**Mpo (Myeloperoxidase) in Mus musculus**

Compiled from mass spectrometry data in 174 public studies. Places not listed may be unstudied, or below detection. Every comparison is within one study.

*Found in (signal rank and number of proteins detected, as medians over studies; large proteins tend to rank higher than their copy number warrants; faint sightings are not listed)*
blood progenitor cells  #4 of 8300 (1 study)
lineage-negative bone marrow cells  #7 of 4000 (1 study)
Hoxb8 progenitor cells  #9 of 4800 (1 study)
bone marrow monocytes  #11 of 4100 (1 study)
LSK hematopoietic stem and progenitor cells  #8 of 1500 (1 study)
bone marrow neutrophils  #15 of 3700 (4 studies, 3 to 46)
bone marrow inflammatory monocytes  #21 of 6700 (1 study)
AML cells  #20 of 5600 (1 study)
lung neutrophils  #17 of 4000 (2 studies)
blood myeloid cells  #23 of 6000 (1 study)
Hoxb8-derived neutrophils  #19 of 3900 (1 study)
bone marrow  #17 of 2600 (5 studies, 10 to 30)
monocytic MDSCs  #18 of 1900 (1 study)
calvaria  #42 of 4600 (1 study)
forearm bone  #52 of 6400 (1 study)
pelvis  #54 of 6100 (1 study)
myeloid-derived suppressor cells  #16 of 340 (1 study)
bone marrow myeloid cells  #17 of 300 (1 study)
preosteoclasts  #82 of 5600 (1 study)
femur  #84 of 3700 (2 studies, 79 to 88)
fetal liver HSPCs  #94 of 3800 (1 study)
synovial fluid  #96 of 2000 (1 study)
dendritic cells  #85 of 560 (1 study)
Hoxb8-FL cells  #200 of 2600 (1 study)
hematopoietic stem cells  #280 of 5100 (2 studies, 41 to 520)
kidney abscess (Mus musculus with Staphylococcus aureus)  #190 of 2100 (1 study)
bone marrow stromal cells  #120 of 800 (1 study)
saliva  #260 of 2700 (1 study)
cecal submucosal edema  #230 of 2100 (1 study)
feces (microbial community with Mus musculus)  #160 of 750 (1 study)
abscess interface (Mus musculus with Staphylococcus aureus)  #320 of 2200 (1 study)
splenic red pulp macrophages  #640 of 6400 (1 study)
spinal cord macrophages  #740 of 8400 (1 study)
preMegE bone marrow progenitors  #540 of 4200 (1 study)
hematopoietic progenitor cells  #730 of 6600 (1 study)
spleen  #810 of 6100 (13 studies, middle half 250 to 1100)
cochlea  #380 of 1300 (1 study)
CD4+ T cells  #910 of 7100 (4 studies, 690 to 2000)
bone marrow-derived dendritic cells  #640 of 3200 (1 study)
blood plasma (Mus musculus with Candida albicans)  #250 of 450 (1 study)
dorsal root ganglion macrophages  #550 of 1900 (1 study)
lung  #1100 of 5800 (17 studies, middle half 800 to 1400)
urine  #340 of 580 (1 study)
bone marrow-derived macrophages  #1100 of 5100 (9 studies, middle half 740 to 1300)
leukemia stem cells  #1400 of 6100 (2 studies, 20 to 2700)
bronchoalveolar lavage fluid  #770 of 1900 (2 studies, 99 to 1400)
glomerulus  #1500 of 6300 (3 studies, 1500 to 2800)
colon  #1500 of 5500 (6 studies, 400 to 4000)
preCFU-E bone marrow progenitors  #1500 of 4400 (1 study)
cecal contents (microbial community with Mus musculus)  #960 of 1800 (1 study)
morula  #1400 of 3300 (1 study)
CD8 T cells  #2300 of 6500 (3 studies, 2200 to 4300)
forepaw  #1700 of 3500 (1 study)
colon (Mus musculus with Citrobacter rodentium)  #2000 of 4700 (1 study)
microglia  #2400 of 6300 (5 studies, 410 to 4900)
glomeruli  #3000 of 9700 (1 study)
muscle  #1900 of 3500 (1 study)
lung tumor  #2400 of 5500 (1 study)
brain endothelial cells  #2600 of 6400 (2 studies, 1900 to 3300)
bone marrow pro/pre-B cells  #2200 of 4200 (1 study)
liver-recruited macrophages  #2700 of 4600 (1 study)
neuroblastoma tumor  #3600 of 8200 (2 studies, 2800 to 4400)
Ba/F3 cells  #2800 of 4900 (1 study)
liver  #3200 of 6000 (23 studies, middle half 1800 to 4200)
dorsal root ganglion  #3600 of 7600 (2 studies, 1600 to 5600)
kidney glomerulus  #4000 of 8800 (1 study)
colon epithelial cells  #3700 of 7300 (2 studies, 3000 to 4400)
jejunum  #3900 of 7600 (2 studies, 2800 to 4900)
subcutaneous white adipose tissue  #3600 of 6100 (1 study)
skeletal muscle  #4000 of 6500 (3 studies, 1500 to 4000)
colon epithelium (Mus musculus with Citrobacter rodentium)  #4000 of 6300 (1 study)
astrocytes  #3900 of 6100 (1 study)
gonadal adipose tissue  #4200 of 6400 (1 study)
brown adipose tissue  #4200 of 6300 (2 studies, 2900 to 5500)
primary neurons  #5100 of 9200 (1 study)
subcutaneous adipose tissue  #5100 of 8700 (1 study)
visceral adipose tissue  #5300 of 8700 (1 study)
pancreas  #5100 of 7900 (1 study)

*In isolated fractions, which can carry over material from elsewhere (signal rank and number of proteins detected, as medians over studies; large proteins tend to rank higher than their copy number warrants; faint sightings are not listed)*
bone marrow neutrophils, neutrophil extracellular traps  #26 of 4600 (1 study)
bone marrow, membranes  #48 of 8500 (1 study)
bone marrow neutrophils, neutrophil extracellular traps (Mus musculus with SFTS virus)  #47 of 4200 (1 study)
bone marrow c-Kit+ cells, culture medium  #31 of 1000 (1 study)
bone marrow, cytoplasm  #180 of 7300 (1 study)
spleen, integral membranes  #180 of 2200 (1 study)
lung, integral membranes  #270 of 2200 (1 study)
splenic dendritic cells, intracellular compartment  #230 of 1500 (1 study)
bone marrow-derived macrophages, phagosomes  #420 of 2100 (1 study)
splenic dendritic cells, plasma membrane  #400 of 1400 (1 study)
lung, nuclear extract  #2100 of 7400 (1 study)

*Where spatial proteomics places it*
nucleus (UniProt gives lysosome)  liver

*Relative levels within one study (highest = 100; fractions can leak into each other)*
bone marrow 100, spleen 11, lung 3, heart 1, down to subcutaneous white adipose tissue 1
paw skin 100, dorsal root ganglion 17

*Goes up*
subcellular fractions of mouse Ba/F3 cells expressing FLT3-ITD in the juxtamembrane domain | midostaurin (100 nM, 24 h) vs untreated | 3.6× (n=3)
top7-abundant-protein-depleted plasma of C57BL/6J mice | LPS (4 h) vs saline | 4.7× (n=3)
blood plasma of C57BL/6 (Black) mice | 5 days after Trypanosoma brucei brucei infection vs before infection, in control Black mice | 7.9× (n=4)
blood plasma of haptoglobin-knockout mice | 5 days after Trypanosoma brucei brucei infection vs before infection, in haptoglobin-knockout mice | 4.4× (n=4)
blood plasma of C57BL/6 (Black) mice | 12 days after Trypanosoma brucei brucei infection vs before infection, in control Black mice | 4.3× (n=3)
blood plasma of haptoglobin-knockout mice | 12 days after Trypanosoma brucei brucei infection vs before infection, in haptoglobin-knockout mice | 4.7× (n=3)
bronchoalveolar lavage fluid of mice after intratracheal instillation | carbon black (162 µg, day 1) vs vehicle control | quantified only in carbon black day 1 (n=3)
bronchoalveolar lavage fluid of mice | LPS (48 h) vs unchallenged, wild type mice | 8.1×
bronchoalveolar lavage fluid of mice | LPS (48 h) vs unchallenged, mannose receptor knockout mice | 18×
FFPE colon tissue of mice | DSS colitis vs untreated | quantified only in DSS (n=3)
decellularized extracellular matrix of colon from mice | DSS colitis day 10 vs healthy | 3.2× (n=5)
decellularized extracellular matrix of colon from mice | DSS colitis day 38 vs healthy | 5.1× (n=5)
decellularized extracellular matrix of colon from mice | DSS colitis day 80 vs healthy | 4.2× (n=5)
isolated colonic epithelial cells of mice | epithelial Dhps deletion vs floxed control, both infected with Citrobacter rodentium | quantified only in Dhps KO infected (n=3)
distal colon of mice | treated vs untreated | 220× (n=8)
forepaws of mice | RDEB vs wild type, 3-4 weeks old | 7.4× (n=3)
neutrophils differentiated from mouse Hoxb8 cells for 4 days vs mouse Hoxb8 cell-derived progenitors, before differentiation | day 4 neutrophils vs day 0 progenitors, control cells | 1.8× (n=3)
intestinal crypts from 100-day-old Apc+/Min mice | Stard7 intestinal epithelial knockout vs Stard7 floxed control, in Apc+/Min mice | quantified only in Apc-Min Stard7 KO (n=5)
intestinal epithelial cells isolated from the colon of mice | wild-type Citrobacter rodentium infection vs uninfected | 4.7× (n=2)
kidney of adult mice | unilateral ureteral obstruction vs sham operation | quantified only in UUO (n=5)
kidney of male mice | ischemia-reperfusion injury vs sham, both on methionine-deprived diet | quantified only in IRI Met-deprived (n=3)
left ventricle of adult mice | high-fat diet, L-NAME and chronic hypoxia vs standard chow diet | 2.5× (n=5)
left ventricle of adult mice | chronic hypoxia added to high-fat diet and L-NAME vs high-fat diet and L-NAME alone | 2.4× (n=5)
Lin-negative leukemia stem cells sorted from spleens of leukemic mice | Slc6a6 (TauT) knockout vs wild type | 17× (n=5)
liver of mice | CDAHFD vs regular chow | 5.4× (n=6)
liver of male C57BL/6 mice | CCl4 vs olive oil control | 1.5× (n=3)
livers of adult female mice after 24 h fasting | hepatocyte Tsc1 knockout with RagA GTP vs wild type | 2.3× (n=4)
liver of mice | advanced NASH (fibrotic) vs normal | 2.5× (n=8)
liver of mice | liver-specific Lonp1 knockout vs wild type | 2× (n=3)
liver of adult male CD2F1 mice | C26 tumour-bearing cachexia vs PBS control, both vehicle-treated | 5× (n=4)
liver of adult male mice | fast food-mimicking diet vs low-fat diet, both at 22 °C for 24 weeks | 2.2× (n=6)
liver of mice | high-fat diet vs normal chow diet | 3× (n=8)
lung of adult male C57BL/6 mice | LPS vs saline control | 16× (n=3)
lung of adult male C57BL/6 mice | LPS plus insulin vs saline control | 14× (n=3)
lungs of adult female Balb/c mice | 4T1 tumor-bearing sham-irradiated vs non-tumor-bearing control | 5.2× (n=4)
lung of mice | Bothrops jararaca venom (3 h) vs saline | 3.1× (n=6)
purified monocytic myeloid-derived suppressor cells differentiated ex vivo from bone marrow of C57BL/6 mice vs ex vivo differentiated bone marrow-derived myeloid cells of C57BL/6 mice cultured in B16F0-MCSF conditioned medium | monocytic MDSC vs TAM | 7.8× (n=3)
pancreas of mice | cerulein-induced acute pancreatitis vs sham | 6.3× (n=6)
proximal colon of mice | treated vs untreated | 580× (n=8)
right ventricle of mice | Pkp2 conditional knockout vs control | 2× (n=5)
right ventricle of adult mice | high-fat diet, L-NAME and chronic hypoxia vs standard chow diet | 5.2× (n=4)
back skin of adult mice | imiquimod with vehicle gel vs vehicle gel only | 32× (n=6)

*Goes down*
FACS-sorted blood progenitor cells from mice | GATA-2 -77 enhancer mutant vs wild type | 1.8× (n=3)
membrane fraction of bone marrow cells from INR leukemic mice co-cultured with bone marrow endothelial cells | Compound 27 Elovl1 inhibitor (7 days) vs vehicle | 2.6× (n=3)
CD8+ T cells from wild-type mice | CD3/CD28 stimulation for 48 h vs not stimulated, Foxk1 knockout | 3.2× (n=4)
epididymal visceral white adipose tissue of mice | 4 weeks high-fat diet then 4 weeks chow vs 8 weeks regular chow | 2.4× (n=5)
inguinal white adipose tissue of adult male C57BL/6J mice | high-fat diet-induced obesity vs chow-fed control | quantified only in chow control (n=5)
kidney of male mice | methionine-deprived diet vs control diet, both after ischemia-reperfusion injury | 1.6× (n=3)
liver of mice fed a choline-deficient, L-amino acid-defined, high-fat diet | Cideb ASO vs control ASO, both on CDAHFD | 2.5× (n=6)
liver of C57BL/6J mice | 4 weeks vs 1 week of age | 11× (n=10)
lung of adult C57BL/6J mice | bleomycin (21 days) vs PBS, in wild type | 1.3× (n=3)
allograft tumors of mouse melanoma cells grown in C57BL/6 mice | Ndufs4 knockout vs non-targeting control | 3.6× (n=4)
back skin of adult mice | zileuton vs vehicle gel, both with imiquimod | 6.1× (n=6)
back skin of adult mice | cligosiban vs vehicle gel, both with imiquimod | 12× (n=6)
back skin of adult mice | anti-IL-17RA antibody vs vehicle gel, both with imiquimod | 9.6× (n=6)
spleen of C57BL/6J mice | 4 weeks vs 1 week of age | 2.8× (n=10)
splenic dendritic cells of mice | Marchf1 knockout vs wild type | 3.1× (n=2)

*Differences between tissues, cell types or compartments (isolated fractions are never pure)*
Mus musculus | isolated brain endothelial cells vs full brain tissue | 57× higher (n=4)
Mus musculus nuclear extract | lung vs liver, ZT7 | 8.2× higher (n=3)
Mus musculus nuclear extract | lung vs liver, ZT10 | 8.4× higher (n=3)
Mus musculus | preCFU-E vs preMegE, both wild type | 4.2× lower (n=3)
Mus musculus | thymus vs spleen | 22× lower (n=3)